## ribBA, Riboflavin biosynthesis protein RibBA, Staphylococcus aureus

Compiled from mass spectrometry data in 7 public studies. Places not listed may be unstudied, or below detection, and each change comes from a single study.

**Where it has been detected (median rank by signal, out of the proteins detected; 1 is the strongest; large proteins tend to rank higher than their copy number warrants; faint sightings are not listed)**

cultured cells  no. 850 of 1500 (4 studies, 650 to 1100)

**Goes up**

ciprofloxacin-resistant Staphylococcus aureus (strain NCTC 8325 background) vs ciprofloxacin-sensitive Staphylococcus aureus (strain NCTC 8325 background) | ciprofloxacin-resistant vs ciprofloxacin-sensitive strain, both in TSB medium | 1.5× (n=3)
Staphylococcus aureus USA300 JE2 strains grown in Mueller-Hinton broth | monensin-resistant mutant 1 vs susceptible parent strain | 1.3× (n=2)
Staphylococcus aureus USA300 JE2 strains grown in Mueller-Hinton broth | monensin-resistant mutant 2 vs susceptible parent strain | 1.9× (n=2)
Staphylococcus aureus USA300 JE2 strains grown in Mueller-Hinton broth | monensin-resistant mutant 3 vs susceptible parent strain | 1.7× (n=2)
Staphylococcus aureus USA300 JE2 strains grown in Mueller-Hinton broth | monensin-resistant mutant 4 vs susceptible parent strain | 2.1× (n=2)
Staphylococcus aureus USA300 LAC wild-type cells grown in TSB | 500 µM 2,2-dipyridyl (6 h) vs untreated | 4.3× (n=3)
Staphylococcus aureus USA300 Lac (JE2) cells | 6 µM L15 (5 h) vs DMSO | 1.7× (n=4)
cells of Staphylococcus aureus USA300 LAC grown in TSB | 6 h vs 3 h of growth | 3.3× (n=4)

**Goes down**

ciprofloxacin-resistant Staphylococcus aureus (strain NCTC 8325 background) | A549 cell infection environment vs TSB medium | 6.1× (n=3)
ciprofloxacin-sensitive Staphylococcus aureus (strain NCTC 8325 background) | A549 cell infection environment vs TSB medium | 4.2× (n=3)
Staphylococcus aureus NCTC 8325 cultures in stationary growth phase | 3.13 µM I16 vs DMSO, stationary phase | quantified only in DMSO stationary (n=3)